# SRPK1 (Protein kinase domain-containing protein) in Chlorocebus sabaeus [A0A0D9RCC8]

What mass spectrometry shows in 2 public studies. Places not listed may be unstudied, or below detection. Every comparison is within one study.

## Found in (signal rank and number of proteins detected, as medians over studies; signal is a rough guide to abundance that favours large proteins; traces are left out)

  COS-7 cells — no. 1600 of 7900 (1 study)
  Vero E6 cells (Chlorocebus sabaeus with Severe acute respiratory syndrome coronavirus 2) — no. 3800 of 6100 (1 study)
  Vero E6 cells — no. 4200 of 6100 (1 study)